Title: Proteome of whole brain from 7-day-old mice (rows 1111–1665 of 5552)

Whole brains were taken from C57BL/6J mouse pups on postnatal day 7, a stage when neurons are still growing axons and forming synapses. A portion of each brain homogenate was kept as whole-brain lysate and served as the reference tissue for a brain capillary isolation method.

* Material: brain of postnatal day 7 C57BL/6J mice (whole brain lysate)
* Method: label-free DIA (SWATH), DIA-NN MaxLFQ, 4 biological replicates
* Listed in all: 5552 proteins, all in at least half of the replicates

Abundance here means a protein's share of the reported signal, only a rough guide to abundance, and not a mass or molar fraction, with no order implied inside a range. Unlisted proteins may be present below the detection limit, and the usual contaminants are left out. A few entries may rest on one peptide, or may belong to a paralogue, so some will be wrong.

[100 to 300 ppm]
Abcd3 (ATP-binding cassette sub-family D member 3); Abhd12 (Lysophosphatidylserine lipase ABHD12); Acadm (Medium-chain specific acyl-CoA dehydrogenase, mitochondrial); Acin1 (Apoptotic chromatin condensation inducer in the nucleus); Acot9 (Acyl-coenzyme A thioesterase 9, mitochondrial); Acsbg1 (Long-chain-fatty-acid--CoA ligase ACSBG1); Adap1 (ArfGAP with dual PH domains 1); Add3 (Gamma-adducin); Adsl (Adenylosuccinate lyase); Agpat1 (1-acyl-sn-glycerol-3-phosphate acyltransferase alpha); Ahsa1 (Activator of 90 kDa heat shock protein ATPase homolog 1); Aifm1 (Apoptosis-inducing factor 1, mitochondrial); Ak3 (GTP:AMP phosphotransferase AK3, mitochondrial).
Aldh4a1 (Delta-1-pyrroline-5-carboxylate dehydrogenase, mitochondrial); Alg10b (Dol-P-Glc:Glc(2)Man(9)GlcNAc(2)-PP-Dol alpha-1,2-glucosyltransferase); Alyref (THO complex subunit 4); Anp32b (Acidic leucine-rich nuclear phosphoprotein 32 family member B); Anxa3 (Annexin A3); Anxa7 (Annexin A7); Arcn1 (Coatomer subunit delta); Arglu1 (Arginine and glutamate-rich protein 1); Arl1 (ADP-ribosylation factor-like protein 1); Arl8b (ADP-ribosylation factor-like protein 8B); Asrgl1 (Isoaspartyl peptidase/L-asparaginase); Atat1 (Alpha-tubulin N-acetyltransferase 1); Atic (Bifunctional purine biosynthesis protein ATIC).
Atox1 (Copper transport protein ATOX1); Atp2b4 (Plasma membrane calcium-transporting ATPase 4); Atp6v0a2/Atp6v0a1 (V-type proton ATPase 116 kDa subunit a 2); Atp6v1f (V-type proton ATPase subunit F); Atp6v1g1 (V-type proton ATPase subunit G 1); Baiap2 (BAR/IMD domain-containing adapter protein 2); Bzw2/Bzw1 (eIF5-mimic protein 1); Cacna2d2 (Voltage-dependent calcium channel subunit alpha-2/delta-2); Cadm1 (Cell adhesion molecule 1); Cadm4 (Cell adhesion molecule 4); Camk2g (Calcium/calmodulin-dependent protein kinase type II subunit gamma); Camk4 (Calcium/calmodulin-dependent protein kinase type IV); Capn2 (Calpain-2 catalytic subunit).
Capn5 (Calpain-5); Caprin1 (Caprin-1); Cbx3 (Chromobox protein homolog 3); Cdv3 (Protein CDV3); Chl1 (Neural cell adhesion molecule L1-like protein); Ckap5 (Cytoskeleton-associated protein 5); Clasp2 (CLIP-associating protein 2); Clpp (ATP-dependent Clp protease proteolytic subunit, mitochondrial); Cmas (N-acylneuraminate cytidylyltransferase); Cndp2 (Cytosolic non-specific dipeptidase); Copb2 (Coatomer subunit beta'); Copg2/Copg1 (Coatomer subunit gamma-2); Cops6 (COP9 signalosome complex subunit 6).
Coro1b (Coronin-1B); Cpne6 (Copine-6); Cpsf6 (Cleavage and polyadenylation specificity factor subunit 6); Csnk2a1 (Casein kinase II subunit alpha); Csnk2b (Casein kinase II subunit beta); Ctsb (Cathepsin B); Cuta (Protein CutA); Dag1 (Dystroglycan 1); Dazap1 (DAZ-associated protein 1); Ddb1 (DNA damage-binding protein 1); Ddt (D-dopachrome decarboxylase); Ddx23 (RNA helicase); Dhrs1 (Dehydrogenase/reductase SDR family member 1).
Dmtn (Dematin); Dnaja3 (DnaJ homolog subfamily A member 3, mitochondrial); Dnajb11 (DnaJ homolog subfamily B member 11); Dnpep (Aspartyl aminopeptidase); Dpp3 (Dipeptidyl peptidase 3); Dync1i1 (Cytoplasmic dynein 1 intermediate chain 1); Eef1d (Elongation factor 1-delta); Eif3d (Eukaryotic translation initiation factor 3 subunit D); Eif4e (Eukaryotic translation initiation factor 4E); Eif4g1 (Eukaryotic translation initiation factor 4 gamma 1); Eloc (Elongin-C); Emc1 (ER membrane protein complex subunit 1); Emc3 (ER membrane protein complex subunit 3).
Emc6 (ER membrane protein complex subunit 6); Erg28 (Ergosterol biosynthetic protein 28 homolog); Etf1 (Eukaryotic peptide chain release factor subunit 1); Ewsr1 (RNA-binding protein EWS); Fbl (rRNA 2'-O-methyltransferase fibrillarin); Flot1 (Flotillin-1); Fmr1/Fxr1/Fxr2 (Fragile X messenger ribonucleoprotein 1); Fsd1 (Fibronectin type III and SPRY domain-containing protein 1); Fth1 (Ferritin heavy chain); Fubp1 (Far upstream element-binding protein 1); Gabbr1 (Gamma-aminobutyric acid type B receptor subunit 1); Glod4 (Glyoxalase domain-containing protein 4); Glrx5 (Glutaredoxin-related protein 5, mitochondrial).
Gls2 (Glutaminase liver isoform, mitochondrial); Gm2a (Ganglioside GM2 activator); Gmps (GMP synthase [glutamine-hydrolyzing]); Gphn (Gephyrin); Gps1 (COP9 signalosome complex subunit 1); Grin1 (Glutamate receptor ionotropic, NMDA 1); Gspt2/Gspt1 (Eukaryotic peptide chain release factor GTP-binding subunit ERF3B); Hmgb3 (High mobility group protein B3); Hmgcl (Hydroxymethylglutaryl-CoA lyase, mitochondrial); Hnrnph3 (Heterogeneous nuclear ribonucleoprotein H3); Hprt1 (Hypoxanthine-guanine phosphoribosyltransferase); Hsd17b12 (Very-long-chain 3-oxoacyl-CoA reductase); Iars2 (Isoleucine--tRNA ligase, mitochondrial).
Iglon5 (IgLON family member 5); Ipo4 (Importin-4); Isoc1 (Isochorismatase domain-containing protein 1); Isyna1 (Inositol-3-phosphate synthase 1); Itgb1 (Integrin beta-1); Ivd (Isovaleryl-CoA dehydrogenase, mitochondrial); Kras/Hras (GTPase KRas); Lap3 (Cytosol aminopeptidase); Lrrc47 (Leucine-rich repeat-containing protein 47); Lsm3 (U6 snRNA-associated Sm-like protein LSm3); Lsm6 (U6 snRNA-associated Sm-like protein LSm6); Lsm7 (U6 snRNA-associated Sm-like protein LSm7); Lsm8 (U6 snRNA-associated Sm-like protein LSm8).
Lypla2 (Acyl-protein thioesterase 2); Magoh/Magohb (Protein mago nashi homolog); Map4k4 (Mitogen-activated protein kinase kinase kinase kinase 4); Mapk3 (Mitogen-activated protein kinase 3); Mapre3 (Microtubule-associated protein RP/EB family member 3); Mblac2 (Acyl-coenzyme A thioesterase MBLAC2); Mcts1 (Malignant T-cell-amplified sequence 1); Me1 (NADP-dependent malic enzyme); Me3/Me2 (NADP-dependent malic enzyme, mitochondrial); Mpst (3-mercaptopyruvate sulfurtransferase); Mrpl24 (Large ribosomal subunit protein uL24m); Msn/Rdx (Moesin); mt-Nd3 (NADH-ubiquinone oxidoreductase chain 3).
Mtco1 (Cytochrome c oxidase subunit 1); Mtx2 (Metaxin-2); Mvk (Mevalonate kinase); Myo18a (Unconventional myosin-XVIIIa); Nap1l4 (Nucleosome assembly protein 1-like 4); Naxd (ATP-dependent (S)-NAD(P)H-hydrate dehydratase); Nbea (Neurobeachin); Nceh1 (Neutral cholesterol ester hydrolase 1); Ncs1 (Neuronal calcium sensor 1); Ndufa7 (NADH dehydrogenase [ubiquinone] 1 alpha subcomplex subunit 7); Ndufb8 (NADH dehydrogenase [ubiquinone] 1 beta subcomplex subunit 8, mitochondrial); Ndufb9 (NADH dehydrogenase [ubiquinone] 1 beta subcomplex subunit 9); Nenf (Neudesin).
Nfic/Nfix/Nfib/… (Nuclear factor 1 C-type); Npc2 (NPC intracellular cholesterol transporter 2); Nptxr (Neuronal pentraxin receptor); Nrxn1 (Neurexin-1); Nsfl1c (NSFL1 cofactor p47); Nucks1 (Nuclear ubiquitous casein and cyclin-dependent kinase substrate 1); Pabpn1 (Polyadenylate-binding protein 2); Paics (Bifunctional phosphoribosylaminoimidazole carboxylase/phosphoribosylaminoimidazole succinocarboxamide synthetase); Pdhx (Pyruvate dehydrogenase protein X component, mitochondrial); Pfdn2 (Prefoldin subunit 2); Pgm1 (Phosphoglucomutase-1); Pgrmc2 (Membrane-associated progesterone receptor component 2); Phf24 (PHD finger protein 24).
Phf5a (PHD finger-like domain-containing protein 5A); Phyhip (Phytanoyl-CoA hydroxylase-interacting protein); Pin1 (Peptidyl-prolyl cis-trans isomerase NIMA-interacting 1); Plppr1 (Phospholipid phosphatase-related protein type 1); Podxl2 (Podocalyxin-like protein 2); Ppm1e (Protein phosphatase 1E); Ppme1 (Protein phosphatase methylesterase 1); Ppp1cb (Serine/threonine-protein phosphatase PP1-beta catalytic subunit); Pramel15 (PRAME-like 15); Prkcg (Protein kinase C gamma type); Prpf8 (Pre-mRNA-processing-splicing factor 8); Prrt1 (Proline-rich transmembrane protein 1); Prrt2 (Proline-rich transmembrane protein 2).
Prune1 (Exopolyphosphatase PRUNE1); Psmc4 (26S proteasome regulatory subunit 6B); Psmc5 (26S proteasome regulatory subunit 8); Psmd1 (26S proteasome non-ATPase regulatory subunit 1); Psmd7 (26S proteasome non-ATPase regulatory subunit 7); Ptgds (Prostaglandin-H2 D-isomerase); Pura (Transcriptional activator protein Pur-alpha); Qdpr (Dihydropteridine reductase); Rab4a/Rab4b (Ras-related protein Rab-4A); Rab5a (Ras-related protein Rab-5A); Ralyl/Hnrnpc (RNA-binding Raly-like protein); Rbfox3/Rbfox2/Rbfox1 (RNA binding protein fox-1 homolog 3); Rbm39 (RNA-binding protein 39).
Rgs7/Rgs6 (Regulator of G-protein signaling 7); Rpl10 (Large ribosomal subunit protein uL16); Rps17 (Small ribosomal subunit protein eS17); RtcA (RNA 3'-terminal phosphate cyclase); Sarm1 (NAD(+) hydrolase SARM1); Scarb2 (Lysosome membrane protein 2); Sec61b (Protein transport protein Sec61 subunit beta); Septin6 (Septin-6); Serpinh1 (Serpin H1); Sf3b6 (Splicing factor 3B subunit 6); Shmt2 (Serine hydroxymethyltransferase, mitochondrial); Slc25a18 (Mitochondrial glutamate carrier 2); Slc27a4 (Long-chain fatty acid transport protein 4).
Slc38a3 (Sodium-coupled neutral amino acid transporter 3); Slc8a2 (Sodium/calcium exchanger 2); Smap1 (Stromal membrane-associated protein 1); Smurf1 (E3 ubiquitin-protein ligase SMURF1); Snap47 (Synaptosomal-associated protein 47); Snrpf (Small nuclear ribonucleoprotein F); Snrpg (Small nuclear ribonucleoprotein G); Snx12 (Sorting nexin-12); Srgap2 (SLIT-ROBO Rho GTPase-activating protein 2); Srrt (Serrate RNA effector molecule homolog); Srsf10 (Serine/arginine-rich splicing factor 10); Srsf4 (Serine/arginine-rich splicing factor 4); Srsf6 (Serine/arginine-rich splicing factor 6).
Stoml2 (Stomatin-like protein 2, mitochondrial); Tia1/Tial1 (Cytotoxic granule associated RNA binding protein TIA1); Timm50 (Mitochondrial import inner membrane translocase subunit TIM50); Tktl1 (Transketolase-like protein 1); Tm9sf2 (Transmembrane 9 superfamily member 2); Tm9sf3 (Transmembrane 9 superfamily member 3); Tm9sf4 (Transmembrane 9 superfamily member 4); Tmco1 (Calcium load-activated calcium channel); Tmeff1 (Tomoregulin-1); Tmem43 (Transmembrane protein 43); Tmx1 (Thioredoxin-related transmembrane protein 1); Tmx3 (Protein disulfide-isomerase TMX3); Tomm40 (Mitochondrial import receptor subunit TOM40 homolog).
Tomm5 (Mitochondrial import receptor subunit TOM5 homolog); Top2a/Top2b (DNA topoisomerase 2-alpha); Tpm1 (Tropomyosin alpha-1 chain); Tpp2 (Tripeptidyl-peptidase 2); Trim2 (Tripartite motif-containing protein 2); Tst (Thiosulfate sulfurtransferase); Tusc3 (Dolichyl-diphosphooligosaccharide--protein glycosyltransferase subunit TUSC3); U2af1 (Splicing factor U2AF 35 kDa subunit); Ube2k (Ubiquitin-conjugating enzyme E2 K); Ube2l3 (Ubiquitin-conjugating enzyme E2 L3); Uggt1 (UDP-glucose:glycoprotein glucosyltransferase 1); Vcam1 (Vascular cell adhesion protein 1); Vma21 (Vacuolar ATPase assembly integral membrane protein Vma21).
Vta1 (Vacuolar protein sorting-associated protein VTA1 homolog); Wdr37 (WD repeat-containing protein 37); Wdr47 (WD repeat-containing protein 47); Yars1 (Tyrosine--tRNA ligase, cytoplasmic); Zc2hc1a (Zinc finger C2HC domain-containing protein 1A).

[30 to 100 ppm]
Aacs (Acetoacetyl-CoA synthetase); Abce1 (ATP-binding cassette sub-family E member 1); Abr (Active breakpoint cluster region-related protein); Acadvl (Very long-chain specific acyl-CoA dehydrogenase, mitochondrial); Acot13 (Acyl-coenzyme A thioesterase 13); Acsf2 (Medium-chain acyl-CoA ligase ACSF2, mitochondrial); Acsl3 (Fatty acid CoA ligase Acsl3); Adam22 (Disintegrin and metalloproteinase domain-containing protein 22); Adprh (ADP-ribosylhydrolase ARH1); Adss2 (Adenylosuccinate synthetase isozyme 2); Afdn (Afadin); Afg3l2 (Mitochondrial inner membrane m-AAA protease component AFG3L2); Agap1/Agap3 (Arf-GAP with GTPase, ANK repeat and PH domain-containing protein 1); Agpat3 (1-acyl-sn-glycerol-3-phosphate acyltransferase gamma); Agpat4 (1-acyl-sn-glycerol-3-phosphate acyltransferase delta); Akt3 (RAC-gamma serine/threonine-protein kinase).
Aldh18a1 (Delta-1-pyrroline-5-carboxylate synthase); Aldh7a1 (Alpha-aminoadipic semialdehyde dehydrogenase); Aldh9a1 (4-trimethylaminobutyraldehyde dehydrogenase); Ap3d1 (AP-3 complex subunit delta-1); Apba1 (Amyloid-beta A4 precursor protein-binding family A member 1); Apex1 (DNA repair nuclease/redox regulator APEX1); Apmap (Adipocyte plasma membrane-associated protein); Appl1 (DCC-interacting protein 13-alpha); Aprt (Adenine phosphoribosyltransferase); Armc10 (Armadillo repeat-containing protein 10); Arrb1 (Beta-arrestin-1); Arxes1/Arxes2 (Adipocyte-related X-chromosome expressed sequence 1); Atp2a1 (Sarcoplasmic/endoplasmic reticulum calcium ATPase 1); Atp6ap2 (Renin receptor); Atp6v1d (V-type proton ATPase subunit D); Atp8a1 (Phospholipid-transporting ATPase IA).
Bag6 (Large proline-rich protein BAG6); Bcan (Brevican core protein); Blmh (Bleomycin hydrolase); Bpnt1 (3'(2'),5'-bisphosphate nucleotidase 1); Camk1d/Camk1 (Calcium/calmodulin-dependent protein kinase type 1D); Cask (Peripheral plasma membrane protein CASK); Cdc37 (Hsp90 co-chaperone Cdc37); Celf4 (CUGBP Elav-like family member 4); Cep170 (Centrosomal protein of 170 kDa); Cept1 (Choline/ethanolaminephosphotransferase 1); Chmp1a (Charged multivesicular body protein 1a); Cisd2 (CDGSH iron-sulfur domain-containing protein 2); Clcn3/Clcn4 (H(+)/Cl(-) exchange transporter 3); Clu (Clusterin); Clvs2/Clvs1 (Clavesin-2); Cnbp (CCHC-type zinc finger nucleic acid binding protein).
Cnpy2 (Protein canopy homolog 2); Col4a2 (Collagen alpha-2(IV) chain); Comtd1 (Catechol O-methyltransferase domain-containing protein 1); Cops5 (COP9 signalosome complex subunit 5); Cops8 (COP9 signalosome complex subunit 8); Cox15 (Heme A synthase COX15); Cpd (Carboxypeptidase D); Creld1 (Protein disulfide isomerase Creld1); Csde1 (Cold shock domain-containing protein E1); Cspg4 (Chondroitin sulfate proteoglycan 4); Cst3 (Cystatin-C); Ctnnd1 (Catenin delta-1); Ctps1 (CTP synthase 1); Cyb5b (Cytochrome b5 type B); Cyria (CYFIP-related Rac1 interactor A); Cyth3/Cyth2 (Cytohesin-3).
Dctn4 (Dynactin subunit 4); Decr1 (2,4-dienoyl-CoA reductase [(3E)-enoyl-CoA-producing], mitochondrial); Dek (Protein DEK); Denr (Density-regulated protein); Derl1 (Derlin-1); Dhx15 (ATP-dependent RNA helicase DHX15); Dip2c (Disco-interacting protein 2 homolog C); Diras2 (GTP-binding protein Di-Ras2); Dmxl2 (DmX-like protein 2); Dnajc5 (DnaJ homolog subfamily C member 5); Dnajc6 (Auxilin); Dpy30 (Protein dpy-30 homolog); Dstyk (Dual serine/threonine and tyrosine protein kinase); Dtd1 (D-aminoacyl-tRNA deacylase 1); Eif2s2 (Eukaryotic translation initiation factor 2 subunit 2); Eif3e (Eukaryotic translation initiation factor 3 subunit E).
Eif3g (Eukaryotic translation initiation factor 3 subunit G); Eif3h (Eukaryotic translation initiation factor 3 subunit H); Eif3j1/Eif3j2 (Eukaryotic translation initiation factor 3 subunit J-A); Eif3l (Eukaryotic translation initiation factor 3 subunit L); Eif5 (Eukaryotic translation initiation factor 5); Eif6 (Eukaryotic translation initiation factor 6); Emc7 (Endoplasmic reticulum membrane protein complex subunit 7); Epha4/Epha5 (Ephrin type-A receptor 4); Erh (Enhancer of rudimentary homolog); Eri3 (ERI1 exoribonuclease 3); Etfdh (Electron transfer flavoprotein-ubiquinone oxidoreductase, mitochondrial); Exoc7 (Exocyst complex component 7); Fads2 (Acyl-CoA 6-desaturase); Faf2 (FAS-associated factor 2); Fam162a (Protein FAM162A); Fam171a2 (Protein FAM171A2).
Farsa (Phenylalanine--tRNA ligase alpha subunit); Fkbp4 (Peptidyl-prolyl cis-trans isomerase FKBP4); Fkbp8 (Peptidyl-prolyl cis-trans isomerase FKBP8); Flot2 (Flotillin-2); Fxyd7 (FXYD domain-containing ion transport regulator 7); Gabbr2 (Gamma-aminobutyric acid type B receptor subunit 2); Gabra1/Gabra5 (Gamma-aminobutyric acid receptor subunit alpha-1); Gabra3 (Gamma-aminobutyric acid receptor subunit alpha-3); Gabrg2 (Gamma-aminobutyric acid receptor subunit gamma-2); Gad1 (Glutamate decarboxylase 1); Gcdh (Glutaryl-CoA dehydrogenase, mitochondrial); Gde1 (Glycerophosphodiester phosphodiesterase 1); Git1 (ARF GTPase-activating protein GIT1); Gnb5 (Guanine nucleotide-binding protein subunit beta-5); Gpx1 (Glutathione peroxidase 1); Grk2 (Beta-adrenergic receptor kinase 1).
Grk3/Grk2 (G protein-coupled receptor kinase 3); Grm8/Grm7/Grm4 (Metabotropic glutamate receptor 8); Grpel1 (GrpE protein homolog 1, mitochondrial); Gsr (Glutathione reductase, mitochondrial); Gsta4 (Glutathione S-transferase A4); Gucy1b1 (Guanylate cyclase soluble subunit beta-1); Hadh (Hydroxyacyl-coenzyme A dehydrogenase, mitochondrial); Hdac1/Hdac2 (Histone deacetylase 1); Hdgfl2/Hdgfl3 (Hepatoma-derived growth factor-related protein 2); Hgs (Hepatocyte growth factor-regulated tyrosine kinase substrate); Hip1 (Huntingtin-interacting protein 1); Hmgn2 (Non-histone chromosomal protein HMG-17); Hmox2 (Heme oxygenase 2); Hnrnpf (Heterogeneous nuclear ribonucleoprotein F); Hnrnpll (Heterogeneous nuclear ribonucleoprotein L-like); Homer1 (Homer protein homolog 1).
Hsd17b8 ((3R)-3-hydroxyacyl-CoA dehydrogenase); Hsdl2 (Hydroxysteroid dehydrogenase-like protein 2); Hspa12a/Hspa12b (Heat shock 70 kDa protein 12A); Hspa1b/Hspa1a (Heat shock 70 kDa protein 1B); Iars1 (Isoleucine--tRNA ligase, cytoplasmic); Icam5 (Intercellular adhesion molecule 5); Ide (Insulin-degrading enzyme); Igsf3 (Immunoglobulin superfamily member 3); Ipo5 (Importin-5); Iqsec3/Iqsec2/Iqsec1 (IQ motif and SEC7 domain-containing protein 3); Islr2 (Immunoglobulin superfamily containing leucine-rich repeat protein 2); Ist1 (IST1 homolog); Khsrp (Far upstream element-binding protein 2); Kif1a/Kif1b (Kinesin-like protein KIF1A); Kif21b (Kinesin-like protein KIF21B); Kif5b (Kinesin-1 heavy chain).
Kifap3 (Kinesin-associated protein 3); Lama1 (Laminin subunit alpha-1); Lamtor1 (Ragulator complex protein LAMTOR1); Lancl1 (Glutathione S-transferase LANCL1); Lgals1 (Galectin-1); Lonp1 (Lon protease homolog, mitochondrial); Lsm2 (U6 snRNA-associated Sm-like protein LSm2); Manf (Mesencephalic astrocyte-derived neurotrophic factor); Map2k1/Map2k2 (Dual specificity mitogen-activated protein kinase kinase 1); Mecp2 (Methyl-CpG-binding protein 2); Mecr (Enoyl-[acyl-carrier-protein] reductase, mitochondrial); Mesd (LRP chaperone MESD); Mest (Mesoderm-specific transcript protein); Mfn2/Mfn1 (Mitofusin-2); Mia3 (Transport and Golgi organization protein 1 homolog); Mlec (Malectin).
Mob4 (MOB-like protein phocein); Mogs (Mannosyl-oligosaccharide glucosidase); Mpc1 (Mitochondrial pyruvate carrier 1); Mrpl12 (Large ribosomal subunit protein bL12m); Mrpl45 (Large ribosomal subunit protein mL45); Mtcl3 (Microtubule cross-linking factor 3); Mthfd1 (C-1-tetrahydrofolate synthase, cytoplasmic); Mtx1 (Metaxin-1); Mydgf (Myeloid-derived growth factor); Ncoa5 (Nuclear receptor coactivator 5); Ncstn (Nicastrin); Ndufab1 (Acyl carrier protein, mitochondrial); Ndufb1 (NADH dehydrogenase [ubiquinone] 1 beta subcomplex subunit 1); Necap1 (Adaptin ear-binding coat-associated protein 1); Nfasc (Neurofascin); Nfu1 (NFU1 iron-sulfur cluster scaffold homolog, mitochondrial).
Ngef (Ephexin-1); Nlgn4l/Nlgn2/Nlgn3 (Neuroligin 4-like); Nomo1 (BOS complex subunit NOMO1); Nrcam (Neuronal cell adhesion molecule); Nrxn2 (Neurexin-2); Ntrk2 (BDNF/NT-3 growth factors receptor); Nudt16l1 (Tudor-interacting repair regulator protein); Numbl (Numb-like protein); Nup205 (Nucleoporin 205); Oga (Protein O-GlcNAcase); Ogfr (Opioid growth factor receptor); Pacs1 (Phosphofurin acidic cluster sorting protein 1); Pacsin1 (Protein kinase C and casein kinase substrate in neurons protein 1); Pak2 (Serine/threonine-protein kinase PAK 2); Pcca (Propionyl-CoA carboxylase alpha chain, mitochondrial); Pccb (Propionyl-CoA carboxylase beta chain, mitochondrial).
Pcnt (Pericentrin); Pcp4 (Calmodulin regulator protein PCP4); Pcyox1l (Prenylcysteine oxidase 1-like); Pdap1 (28 kDa heat- and acid-stable phosphoprotein); Pde2a (cGMP-dependent 3',5'-cyclic phosphodiesterase); Pds5b (Sister chromatid cohesion protein PDS5 homolog B); Pdxk (Pyridoxal kinase); Pfdn1 (Prefoldin subunit 1); Pfdn4 (Prefoldin subunit 4); Pfdn5 (Prefoldin subunit 5); Pgp (Glycerol-3-phosphate phosphatase); Phactr1 (Phosphatase and actin regulator 1); Phpt1 (14 kDa phosphohistidine phosphatase); Pigs (GPI-anchor transamidase component PIGS); Pip4k2a/Pip4k2b (Phosphatidylinositol 5-phosphate 4-kinase type-2 alpha); Pip5k1c (Phosphatidylinositol 4-phosphate 5-kinase type-1 gamma).
Plcb1 (1-phosphatidylinositol 4,5-bisphosphate phosphodiesterase beta-1); Plp1 (Myelin proteolipid protein); Plxna4 (Plexin-A4); Plxnd1 (Plexin-D1); Ppfia3 (Liprin-alpha-3); Ppp1r9b (Neurabin-2); Ppp2r5b (Serine/threonine-protein phosphatase 2A 56 kDa regulatory subunit beta isoform); Ppp2r5c (Serine/threonine-protein phosphatase 2A 56 kDa regulatory subunit gamma isoform); Prkra (Interferon-inducible double-stranded RNA-dependent protein kinase activator A); Prmt5 (Protein arginine N-methyltransferase 5); Prmt8/Prmt1 (Protein arginine N-methyltransferase 8); Prps1l1 (Ribose-phosphate diphosphokinase); Prpsap2 (Phosphoribosyl pyrophosphate synthase-associated protein 2); Psmd5 (26S proteasome non-ATPase regulatory subunit 5); Ptbp1 (Polypyrimidine tract-binding protein 1); Ptma (Prothymosin alpha).
Ptpra (Receptor-type tyrosine-protein phosphatase alpha); Ptprs (Receptor-type tyrosine-protein phosphatase S); Ptrh2 (Peptidyl-tRNA hydrolase 2, mitochondrial); Puf60 (Poly(U)-binding-splicing factor PUF60); Pycr2 (Pyrroline-5-carboxylate reductase 2); Rab12 (Ras-related protein Rab-12); Rab21 (Ras-related protein Rab-21); Rab22a/Rab31 (Ras-related protein Rab-22A); Rap2a (Ras-related protein Rap-2a); Rasgrp2 (RAS guanyl-releasing protein 2); Rbm14 (RNA-binding protein 14); Rbm8a (RNA-binding protein 8A); Rbx1 (E3 ubiquitin-protein ligase RBX1); Rdh11 (Retinol dehydrogenase 11); Rogdi (Protein rogdi homolog); Rpl32 (Large ribosomal subunit protein eL32).
Rps15 (Small ribosomal subunit protein uS19); Rraga (Ras-related GTP-binding protein A); Rras2 (Ras-related protein R-Ras2); Rtcb (RNA-splicing ligase RtcB homolog); RTRAF (RNA transcription, translation and transport factor protein); Ruvbl1 (RuvB-like 1); Ruvbl2 (RuvB-like 2); Sae1 (SUMO-activating enzyme subunit 1); Safb (Scaffold attachment factor B1); Sar1b (Small COPII coat GTPase SAR1B); Sec23a (Protein transport protein Sec23A); Serpine2 (Glia-derived nexin); Sf3a1 (Splicing factor 3A subunit 1); Sf3a3 (Splicing factor 3A subunit 3); Sgip1 (SH3-containing GRB2-like protein 3-interacting protein 1); Shank1/Shank3/Shank2 (SH3 and multiple ankyrin repeat domains protein 1).
Shtn1 (Shootin-1); Sirpa (Tyrosine-protein phosphatase non-receptor type substrate 1); Slc16a1 (Monocarboxylate transporter 1); Slc17a6 (Vesicular glutamate transporter 2); Slc22a17 (Solute carrier family 22 member 17); Slc25a25/Slc25a23 (Mitochondrial adenyl nucleotide antiporter SLC25A25); Slc25a27 (Mitochondrial uncoupling protein 4); Slc2a1 (Solute carrier family 2, facilitated glucose transporter member 1); Slc9a6 (Sodium/hydrogen exchanger 6); Snap29 (Synaptosomal-associated protein 29); Snrpa1 (U2 small nuclear ribonucleoprotein A'); Snrpc (U1 small nuclear ribonucleoprotein C); Sort1 (Sortilin); Spcs2 (Signal peptidase complex subunit 2); Spr (Sepiapterin reductase); Srcin1 (SRC kinase signaling inhibitor 1).
Srgap3 (SLIT-ROBO Rho GTPase-activating protein 3); Stub1 (E3 ubiquitin-protein ligase CHIP); Stum (Protein stum homolog); Stxbp5 (Syntaxin-binding protein 5); Them4 (Acyl-coenzyme A thioesterase THEM4); Timm13 (Mitochondrial import inner membrane translocase subunit Tim13); Timm8b (Mitochondrial import inner membrane translocase subunit Tim8 B); Tln2 (Talin-2); Tma7 (Translation machinery-associated protein 7); Tmed10 (Transmembrane emp24 domain-containing protein 10); Tmed7 (Transmembrane p24-trafficking protein 7); Tmed9 (Transmembrane emp24 domain-containing protein 9); Tmem126a (Transmembrane protein 126A); Tmem254 (Transmembrane protein 254); Tmem256 (Transmembrane protein 256); Tmem35a (Novel acetylcholine receptor chaperone).
Tmem9/Tmem9b (Proton-transporting V-type ATPase complex assembly regulator TMEM9); Tnpo1/Tnpo2 (Transportin-1); Tnr (Tenascin-R); Tomm20 (Mitochondrial import receptor subunit TOM20 homolog); Top1 (DNA topoisomerase 1); Tpd52l2 (Tumor protein D54); Tprg1l (Tumor protein p63-regulated gene 1-like protein); Trap1 (Heat shock protein 75 kDa, mitochondrial); Trappc3 (Trafficking protein particle complex subunit 3); Trappc4 (Trafficking protein particle complex subunit 4); Trappc5 (Trafficking protein particle complex subunit 5); Trim3 (Tripartite motif-containing protein 3); Trio (Triple functional domain protein); Tsc22d1 (TSC22 domain family protein 1); Ttyh1 (Protein tweety homolog 1); Twf1 (Twinfilin-1).
Txndc17 (Thioredoxin domain-containing protein 17); Txnrd1 (Thioredoxin reductase 1, cytoplasmic); Ube2i (SUMO-conjugating enzyme UBC9); Uchl3 (Ubiquitin carboxyl-terminal hydrolase isozyme L3); Uros (Uroporphyrinogen-III synthase); Vps25 (Vacuolar protein-sorting-associated protein 25); Vps26a (Vacuolar protein sorting-associated protein 26A); Vps26b (Vacuolar protein sorting-associated protein 26B); Wasf1 (Actin-binding protein WASF1); Wdr7 (WD repeat-containing protein 7); Wdr77 (Methylosome protein WDR77); Znf512 (Zinc finger protein 512).